# DOHH – Deoxyhypusine hydroxylase, Homo sapiens [Q9BU89] (entries 1 to 243 of 486)

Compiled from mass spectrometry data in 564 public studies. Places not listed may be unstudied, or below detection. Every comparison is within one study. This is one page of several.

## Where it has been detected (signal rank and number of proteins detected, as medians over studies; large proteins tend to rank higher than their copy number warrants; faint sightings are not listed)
* lymphoma cell lines [no. 1000 of 9100 (1 study)]
* NCI-H2030 cells [no. 860 of 6200 (1 study)]
* HEK293T cells (Homo sapiens with Severe acute respiratory syndrome coronavirus 2) [no. 1000 of 5200 (1 study)]
* 143B cells [no. 1100 of 4500 (1 study)]
* skeletal muscle fibers [no. 1000 of 3200 (1 study)]
* SK-MEL-2 cells [no. 1500 of 6600 (1 study)]
* endothelial colony forming cells [no. 1700 of 8300 (1 study)]
* Flp-In 293 cells [no. 1700 of 7700 (1 study)]
* skin organoid epidermis [no. 1600 of 7100 (1 study)]
* VL-17A cells [no. 1500 of 6100 (1 study)]
* SQ20B cells [no. 1100 of 3200 (1 study)]
* LS1034 cells [no. 1800 of 7900 (1 study)]
* HUVEC-CS cells [no. 1600 of 5900 (1 study)]
* HMEC-1 cells [no. 1200 of 3300 (1 study)]
* jejunal mucosa [no. 1700 of 6400 (1 study)]
* epithelial cells [no. 1200 of 2900 (1 study)]
* NT2-D1 cells [no. 1500 of 4800 (1 study)]
* hTERT RPE-1 cells [no. 1900 of 7100 (3 studies, 1100 to 3300)]
* PL-21 cells [no. 1700 of 5700 (1 study)]
* HCT-15 cells [no. 1700 of 5900 (2 studies, 750 to 2700)]
* A549 cells (Homo sapiens with Influenza B virus) [no. 1700 of 5300 (1 study)]
* 1321N1 cells [no. 2400 of 11000 (1 study)]
* JSQ-3 cells [no. 1300 of 3300 (1 study)]
* RPE1 cells [no. 1600 of 4600 (3 studies, 1200 to 2800)]
* meibomian gland carcinoma cells [no. 1500 of 3800 (1 study)]
* KG-1a cells [no. 1900 of 6000 (1 study)]
* HEK293 Flp-In cells [no. 2200 of 8400 (1 study)]
* RPMI-8226 cells [no. 2000 of 6200 (2 studies, 1800 to 2100)]
* Jurkat cells [no. 2000 of 6200 (15 studies, middle half 1700 to 2700)]
* OV81.2 cells [no. 2200 of 7200 (1 study)]
* lentoid bodies [no. 2400 of 8700 (1 study)]
* K562 cells [no. 2000 of 5900 (18 studies, middle half 1400 to 2700)]
* hESC-derived organoids [no. 2200 of 7200 (1 study)]
* EBC-1 cells [no. 1800 of 5000 (2 studies, 1200 to 2500)]
* BJ-5ta cells [no. 2100 of 6400 (1 study)]
* PLB-985 cells [no. 2000 of 5900 (1 study)]
* H4 cells [no. 1900 of 5100 (1 study)]
* MOLM-13 cells [no. 2000 of 5800 (3 studies, 1000 to 2100)]
* DU145 cells [no. 2100 of 6200 (2 studies, 1900 to 2300)]
* EGI-1 cells [no. 2000 of 5800 (1 study)]
* U937 cells [no. 2000 of 5400 (6 studies, 1400 to 4500)]
* DLD-1 cells [no. 2600 of 9300 (2 studies, 2100 to 3100)]
* melanoma cells [no. 2400 of 7400 (1 study)]
* OCI-AML5 cells [no. 2100 of 5900 (1 study)]
* H1299 cells [no. 2100 of 5900 (2 studies, 2000 to 2200)]
* MM6 cells [no. 2100 of 5900 (1 study)]
* SD-1 cells [no. 2100 of 5700 (1 study)]
* Mono-Mac-6 cells [no. 2100 of 6000 (1 study)]
* A2780 cells [no. 2200 of 6100 (4 studies, 670 to 2700)]
* LPS141 cells [no. 2300 of 6600 (1 study)]
* pancreatic cancer cell lines [no. 1600 of 3500 (1 study)]
* aortic endothelial cells [no. 2600 of 8600 (1 study)]
* HL-60 cells [no. 2100 of 5500 (4 studies, 1300 to 2400)]
* HMC3 cells [no. 2500 of 8100 (2 studies, 1000 to 4000)]
* MV4-11 cells [no. 2200 of 6000 (5 studies, 1700 to 3400)]
* ECRF24 cells [no. 1600 of 3300 (1 study)]
* BT40 cells [no. 1900 of 4600 (1 study)]
* HMy2.C1R cells [no. 2500 of 7700 (1 study)]
* SaOS-2 cells [no. 2400 of 7000 (1 study)]
* MM.1S cells [no. 2200 of 5600 (8 studies, middle half 1800 to 2600)]
* NCI-H1975 cells [no. 2600 of 7900 (1 study)]
* cardiac endothelial cells [no. 2600 of 8400 (1 study)]
* prostate cancer cells [no. 2800 of 9600 (1 study)]
* NT2 cells [no. 2300 of 6100 (2 studies, 1500 to 3100)]
* T24 cells [no. 2200 of 5700 (3 studies, 1400 to 2900)]
* RC-K8 cells [no. 2600 of 7800 (1 study)]
* OCI-AML2 cells [no. 2200 of 5200 (2 studies, 2000 to 2300)]
* prostate tumor orthograft (Homo sapiens with Mus musculus) [no. 1600 of 3000 (1 study)]
* HPAC cells [no. 2300 of 6100 (1 study)]
* cancer cell lines [no. 2500 of 6900 (2 studies, 2400 to 2500)]
* HEK293T cells [no. 2400 of 6200 (29 studies, middle half 1600 to 2700)]
* IMR-32 cells [no. 1700 of 3200 (1 study)]
* lung endothelial cells [no. 2800 of 8500 (1 study)]
* NLF cells [no. 1800 of 3600 (1 study)]
* SCC61 cells [no. 1700 of 3300 (1 study)]
* dental pulp stem cells [no. 2000 of 4400 (1 study)]
* HK-2 cells (Homo sapiens with Severe acute respiratory syndrome coronavirus 2) [no. 2000 of 4300 (1 study)]
* A375R cells [no. 2300 of 5600 (1 study)]
* exocrine pancreas [no. 2500 of 6700 (1 study)]
* SKM-1 cells [no. 2400 of 6000 (1 study)]
* OCI-AML3 cells [no. 2200 of 5200 (2 studies, 2100 to 2400)]
* BT-474 cells [no. 2800 of 8000 (2 studies, 2600 to 3000)]
* EOL-1 cells [no. 2400 of 5900 (1 study)]
* kidney endothelial cells [no. 2900 of 8500 (1 study)]
* bone marrow mesenchymal stromal cells [no. 2400 of 5800 (1 study)]
* colorectal cancer organoids [no. 2500 of 6200 (3 studies, 1700 to 3600)]
* organotypic epidermis [no. 2600 of 6700 (1 study)]
* A375 cells [no. 2500 of 6100 (9 studies, middle half 2300 to 3100)]
* blood outgrowth endothelial cells [no. 2900 of 8300 (1 study)]
* synovial fibroblasts [no. 2000 of 4100 (2 studies, 1100 to 3000)]
* BeWo b30 cells [no. 1800 of 3400 (1 study)]
* NCI-H660 cells [no. 3100 of 9500 (1 study)]
* SU-DIPGXIII cells [no. 1600 of 2600 (1 study)]
* brain endothelial cells [no. 3000 of 8500 (1 study)]
* keratinocytes [no. 2200 of 4600 (2 studies, 2000 to 2400)]
* glioblastoma cells [no. 2600 of 6800 (4 studies, 1400 to 3000)]
* ML-2 cells [no. 2500 of 5800 (1 study)]
* HCT116 cells [no. 2400 of 5800 (25 studies, middle half 2000 to 3700)]
* liver endothelial cells [no. 3000 of 8400 (1 study)]
* bronchial epithelial cells [no. 2400 of 5500 (1 study)]
* MEG-01 cells [no. 2800 of 7300 (2 studies, 2200 to 3400)]
* CHLA-266 cells [no. 1700 of 2700 (1 study)]
* MCF10A cells [no. 2800 of 7300 (4 studies, 2000 to 4200)]
* EA.hy926 cells [no. 2900 of 7900 (2 studies, 2000 to 3800)]
* U-87 MG cells [no. 2800 of 7400 (3 studies, 1600 to 3700)]
* N/TERT keratinocytes [no. 2200 of 4700 (1 study)]
* CCRF-CEM cells [no. 2000 of 3600 (1 study)]
* HFF-1 cells [no. 2500 of 6000 (2 studies, 1900 to 3200)]
* HaCaT cells [no. 3000 of 8400 (3 studies, 2700 to 4300)]
* podocytes [no. 1600 of 2400 (1 study)]
* NCI-H929 cells [no. 3000 of 8500 (1 study)]
* MelJuSo cells [no. 2700 of 6700 (1 study)]
* cholangiocytes [no. 2800 of 7500 (1 study)]
* Caco-2 cells [no. 2400 of 5500 (2 studies, 2300 to 2600)]
* MD55A3 cells [no. 2900 of 7700 (1 study)]
* OCI-Ly1 cells [no. 2900 of 7900 (1 study)]
* WM239A cells [no. 2800 of 7200 (1 study)]
* THP-1 cells [no. 2500 of 5500 (8 studies, middle half 2000 to 3100)]
* HUVEC [no. 3100 of 8500 (3 studies, 2900 to 3200)]
* HFFF-TERT fibroblasts (Homo sapiens with Human betaherpesvirus 5) [no. 2900 of 7800 (1 study)]
* bronchial epithelial cells (Homo sapiens with Severe acute respiratory syndrome coronavirus 2) [no. 2400 of 5400 (1 study)]
* HBEC3-KT cells [no. 2300 of 4600 (1 study)]
* H1975 cells [no. 1900 of 3000 (1 study)]
* cortical organoids [no. 2600 of 6100 (1 study)]
* QBI-293 cells [no. 2800 of 7000 (1 study)]
* coronary artery endothelial cells [no. 2300 of 4800 (2 studies, 1900 to 2800)]
* PC-3 cells [no. 2900 of 7200 (6 studies, 2000 to 4600)]
* SK-MEL-147 cells [no. 3000 of 8000 (1 study)]
* Ewing sarcoma cells [no. 2900 of 7300 (1 study)]
* SIG-M5 cells [no. 2600 of 5800 (1 study)]
* SK-N-SH cells (Homo sapiens with Severe acute respiratory syndrome coronavirus 2) [no. 2300 of 4600 (1 study)]
* KG-1 cells [no. 2700 of 6000 (1 study)]
* SUM159PT cells [no. 2700 of 6000 (4 studies, 2200 to 5000)]
* aortic smooth muscle cells [no. 2500 of 5300 (1 study)]
* HAP1 cells [no. 2900 of 7100 (9 studies, middle half 2300 to 3400)]
* HPDE cells [no. 1700 of 2500 (1 study)]
* choroid plexus organoids [no. 2800 of 6300 (1 study)]
* pancreatic stellate cells [no. 2300 of 4200 (1 study)]
* MDA-MB-231 cells [no. 2700 of 6000 (16 studies, middle half 2000 to 3300)]
* epidermis of skin equivalent [no. 2100 of 3700 (1 study)]
* SK-MEL-28 cells [no. 3600 of 11000 (1 study)]
* UT-7 cells [no. 2700 of 5900 (1 study)]
* patient-derived glioblastoma cells [no. 2200 of 4100 (1 study)]
* A549-ACE2 cells (Homo sapiens with Severe acute respiratory syndrome-related coronavirus) [no. 2600 of 5700 (1 study)]
* olfactory neuroepithelial cells [no. 1900 of 2900 (1 study)]
* LNCaP cells [no. 2800 of 6400 (4 studies, 2100 to 3600)]
* Panc-1 cells [no. 2800 of 6600 (5 studies, 1400 to 3600)]
* mesenchymal stem cells [no. 2600 of 5400 (2 studies, 2300 to 2900)]
* A549-ACE2 cells [no. 2600 of 5400 (2 studies, 2400 to 2800)]
* SW620 cells [no. 2100 of 3500 (3 studies, 1700 to 3100)]
* A549-ACE2 cells (Homo sapiens with Severe acute respiratory syndrome coronavirus 2) [no. 2600 of 5400 (2 studies, 2500 to 2700)]
* ChiPS4 cells [no. 2200 of 3900 (1 study)]
* RPTEC/TERT1 cells [no. 1800 of 2700 (1 study)]
* HEL92.1.7 cells [no. 2700 of 5800 (1 study)]
* bronchial epithelial cells (Homo sapiens with Severe acute respiratory syndrome-related coronavirus) [no. 2600 of 5400 (1 study)]
* A549 cells (Homo sapiens with Influenza A virus) [no. 3300 of 8600 (3 studies, 2400 to 5500)]
* UM-UC-3 cells [no. 2600 of 5200 (1 study)]
* pancreatic islets [no. 3000 of 6900 (1 study)]
* SW480 cells [no. 3200 of 7900 (5 studies, 2200 to 4200)]
* LUHMES cells [no. 2500 of 4700 (2 studies, 2400 to 2500)]
* SK-N-BE(2)-C cells [no. 2500 of 4700 (1 study)]
* AC16 cells [no. 2900 of 6500 (2 studies, 2600 to 3200)]
* U2OS cells [no. 3000 of 7000 (10 studies, middle half 2900 to 3600)]
* monocyte-derived mature dendritic cells [no. 2200 of 3800 (1 study)]
* P12-ICHIKAWA cells [no. 2100 of 3300 (1 study)]
* JeKo-1 cells [no. 2700 of 5500 (1 study)]
* SW480 and SW620 cells [no. 2200 of 3700 (1 study)]
* OECM-1 cells [no. 3000 of 6700 (1 study)]
* Caki-1 cells [no. 2100 of 3400 (1 study)]
* luminal progenitor cells [no. 2800 of 5800 (1 study)]
* HEK293 cells [no. 3000 of 6800 (30 studies, middle half 2200 to 3600)]
* pancreas [no. 2700 of 5400 (2 studies, 1200 to 4100)]
* AC16 cells (Homo sapiens with Severe acute respiratory syndrome coronavirus 2) [no. 2400 of 4400 (1 study)]
* LS174T cells [no. 2100 of 3500 (1 study)]
* PEER cells [no. 2100 of 3400 (1 study)]
* TEX cells [no. 3000 of 6800 (1 study)]
* colon cancer cells [no. 2900 of 6100 (1 study)]
* ALL-SIL cells [no. 2100 of 3300 (1 study)]
* dermal fibroblasts [no. 2900 of 6300 (2 studies, 2200 to 3600)]
* bone marrow stromal stem cells [no. 2200 of 3700 (1 study)]
* low-grade serous ovarian carcinoma cell lines [no. 2700 of 5500 (1 study)]
* HFFF2 cells (Homo sapiens with Human betaherpesvirus 5) [no. 3000 of 6800 (1 study)]
* SNU-C5 cells (Homo sapiens with Escherichia coli) [no. 3500 of 9100 (1 study)]
* QH cells [no. 2200 of 3500 (1 study)]
* 22Rv1 cells [no. 3000 of 6300 (4 studies, 1800 to 4300)]
* SK-OV-3 cells [no. 2600 of 4800 (3 studies, 1800 to 2900)]
* CD8+ T cells [no. 2000 of 2900 (1 study)]
* SK-MEL-239 cells [no. 2500 of 4700 (1 study)]
* ME-1 cells [no. 2800 of 5800 (1 study)]
* mammary xenograft tumor (Homo sapiens with Mus musculus) [no. 3400 of 8300 (1 study)]
* stem cell-derived islets [no. 2600 of 4700 (1 study)]
* iPSC-derived cardiomyocyte differentiation culture [no. 2500 of 4400 (1 study)]
* WPMY-1 cells [no. 2100 of 3100 (1 study)]
* A431/CCKBR cells [no. 2200 of 3500 (1 study)]
* LS180 cells [no. 3900 of 11000 (1 study)]
* RKO cells [no. 3000 of 6500 (4 studies, 1900 to 4100)]
* AGS cells [no. 2700 of 5300 (3 studies, 2000 to 2800)]
* skin fibroblasts [no. 2700 of 5100 (4 studies, 2400 to 3400)]
* umbilical vein endothelial cells [no. 2900 of 5900 (3 studies, 1300 to 3300)]
* T47D cells [no. 2900 of 5900 (1 study)]
* SCaBER cells [no. 2800 of 5400 (1 study)]
* ACHN cells [no. 2200 of 3400 (1 study)]
* SNU-C5 cells [no. 3400 of 8000 (1 study)]
* NB4 cells [no. 3000 of 6000 (1 study)]
* Caco-2 cells (Homo sapiens with Severe acute respiratory syndrome coronavirus 2) [no. 2600 of 4700 (2 studies, 2200 to 3100)]
* H9 embryonic stem cells [no. 2600 of 4600 (1 study)]
* SET-2 cells [no. 3000 of 5900 (1 study)]
* endothelial cells [no. 2600 of 4300 (1 study)]
* U251 cells [no. 3200 of 6600 (2 studies, 2100 to 4300)]
* A549 cells [no. 3400 of 7500 (13 studies, middle half 3100 to 4000)]
* cancer-associated fibroblasts [no. 3200 of 6700 (2 studies, 2300 to 4100)]
* Ramos cells [no. 3200 of 6600 (3 studies, 2700 to 4600)]
* brain microvascular endothelial cells [no. 2800 of 4900 (5 studies, 2400 to 3100)]
* KGN cells [no. 2700 of 4600 (2 studies, 2500 to 2800)]
* RS4;11 cells [no. 3000 of 5800 (1 study)]
* blastocyst [no. 3000 of 5800 (1 study)]
* SW48 cells [no. 2300 of 3400 (1 study)]
* induced pluripotent stem cells [no. 3500 of 7800 (9 studies, middle half 3300 to 3900)]
* cultured cancer cells [no. 3600 of 8300 (1 study)]
* cultured breast cell line [no. 3300 of 6900 (1 study)]
* A549 cells (Homo sapiens with Severe acute respiratory syndrome coronavirus 2) [no. 3100 of 6000 (2 studies, 2900 to 3300)]
* T-ALL cells [no. 3500 of 7500 (1 study)]
* KMS-34 cells [no. 2700 of 4700 (1 study)]
* NCI-H23 cells [no. 3200 of 6100 (2 studies, 2200 to 4100)]
* MIA PaCa-2 cells [no. 3000 of 5600 (6 studies, 1800 to 4400)]
* Huh7 xenograft tumor (Homo sapiens with Mus musculus) [no. 2700 of 4400 (1 study)]
* gingival fibroblasts (Homo sapiens with Human alphaherpesvirus 1) [no. 3000 of 5200 (1 study)]
* glioma stem cells [no. 3800 of 8500 (2 studies, 3500 to 4100)]
* Panc 10.05 cells [no. 3000 of 5500 (1 study)]
* BLM cells [no. 3600 of 7700 (1 study)]
* A431 cells [no. 3700 of 7900 (3 studies, 2800 to 4100)]
* SW1990 cells [no. 3500 of 7000 (1 study)]
* stem cell-derived cerebral organoids [no. 3100 of 5600 (1 study)]
* differentiated neural progenitor cells [no. 3200 of 5900 (1 study)]
* BT-549 cells [no. 3100 of 5400 (2 studies, 2300 to 3800)]
* MRC-5 cells (Homo sapiens with Simian adenovirus Y25 with Severe acute respiratory syndrome coronavirus 2) [no. 3200 of 5900 (1 study)]
* Kasumi-1 cells [no. 3000 of 5200 (2 studies)]
* LOUCY cells [no. 2500 of 3600 (1 study)]
* MCF-7 cells [no. 3200 of 5700 (12 studies, middle half 2700 to 3400)]
* AsPC-1 cells [no. 3400 of 6700 (1 study)]
* OE33 cells [no. 2800 of 4600 (2 studies, 2400 to 3300)]
* lung microvascular endothelial cells [no. 2800 of 4600 (1 study)]
* gastric cancer cell lines [no. 3600 of 7500 (1 study)]